Equus caballus Inorganic pyrophosphatase (PPA1) [A0A3Q2LDC2]

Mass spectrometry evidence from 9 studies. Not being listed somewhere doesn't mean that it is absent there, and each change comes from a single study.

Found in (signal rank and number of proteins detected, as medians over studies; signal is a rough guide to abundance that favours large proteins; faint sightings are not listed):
* right atrium  #420 of 3900 (2 studies, 390 to 450)
* left atrium  #440 of 3100 (3 studies, 200 to 530)
* left ventricle  #560 of 3600 (2 studies, 520 to 600)
* right ventricle  #670 of 4600 (1 study)
* endometrium  #470 of 2000 (1 study)
* myofibroblasts  #610 of 3200 (1 study)
* seminal plasma  #390 of 550 (1 study)
* synovial fluid  #470 of 670 (1 study)
* articular cartilage  #1500 of 3000 (1 study)
* superficial digital flexor tendon  #2000 of 4600 (1 study)
* common digital extensor tendon  #2000 of 3800 (1 study)
* deep digital flexor tendon  #2100 of 3900 (1 study)